## ZMO1139 (Acetolactate synthase), Zymomonas mobilis

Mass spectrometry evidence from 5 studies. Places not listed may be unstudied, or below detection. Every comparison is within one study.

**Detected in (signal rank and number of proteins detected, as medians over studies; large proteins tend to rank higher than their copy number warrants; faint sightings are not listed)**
  cultured cells | #280 of 1500 (5 studies, 190 to 440)

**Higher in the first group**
  Zymomonas mobilis ZM4 cells grown in minimal medium with glucose vs Zymomonas mobilis ZM4 cells grown in rich medium with glucose | minimal vs rich medium, anaerobic, growth phase | 1.6-fold (n=3)
  Zymomonas mobilis ZM4 cells grown in minimal medium with glucose vs Zymomonas mobilis ZM4 cells grown in rich medium with glucose | minimal vs rich medium, anaerobic, stationary phase | 1.7-fold (n=3)

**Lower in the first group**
  anaerobic minimal-medium cultures of Zymomonas mobilis ZM4 grown on glucose | ammonium-limited shift to N2 fixation (2 h) vs ammonium-replete control at 2 h | 1.6-fold (n=2)
  Zymomonas mobilis ZM4 cultures grown anaerobically | 25% hydrolysate vs minimal medium | 1.5-fold (n=3)